## Carboxypeptidase N catalytic chain (Cpn1), Rattus norvegicus [Q9EQV8]

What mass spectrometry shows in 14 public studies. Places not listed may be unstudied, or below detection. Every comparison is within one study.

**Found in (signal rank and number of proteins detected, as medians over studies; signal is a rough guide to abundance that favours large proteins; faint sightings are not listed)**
blood plasma	#130 of 230 (3 studies, 120 to 130)
blood	#430 of 1400 (1 study)
INS-1E cells	#1200 of 10000 (1 study)
cerebrospinal fluid	#540 of 990 (1 study)
heart left ventricle	#2500 of 3600 (2 studies, 2200 to 2700)
heart	#2800 of 4600 (3 studies, 1400 to 3100)
right atrium	#3200 of 5700 (1 study)
left atrium	#3300 of 5600 (1 study)
glomerulus	#3500 of 6200 (1 study)
lung	#3800 of 6400 (2 studies, 1700 to 5800)
left ventricle	#3600 of 5400 (1 study)
right ventricle	#3700 of 5300 (1 study)
neurointermediate lobe of pituitary	#4600 of 7000 (1 study)

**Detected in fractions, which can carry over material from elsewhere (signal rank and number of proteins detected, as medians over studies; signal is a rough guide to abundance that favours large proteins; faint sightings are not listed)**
INS-1E cells, nucleus	#570 of 9300 (1 study)
INS-1E cells, membranes	#820 of 9300 (1 study)

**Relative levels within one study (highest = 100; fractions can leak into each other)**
fractions of INS-1E cells: nucleus 100, membranes 43, whole 27, cytoplasm 2

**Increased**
lung tissue of rats | 3 h after oleic acid vs before treatment | 3.7× (n=3)
lung tissue of rats | 6 h after oleic acid vs before treatment | 3× (n=3)

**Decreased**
membrane-enriched fraction of rat L6 myoblast cell line differentiated into myotubes | 1 day of differentiation vs undifferentiated myoblasts | 1.6× (n=3)

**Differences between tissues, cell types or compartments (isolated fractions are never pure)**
Rattus norvegicus INS-1E cells | cytoplasm vs total lysate | 18× lower (n=3)
Rattus norvegicus INS-1E cells | nucleus vs total lysate | 3.6× higher (n=3)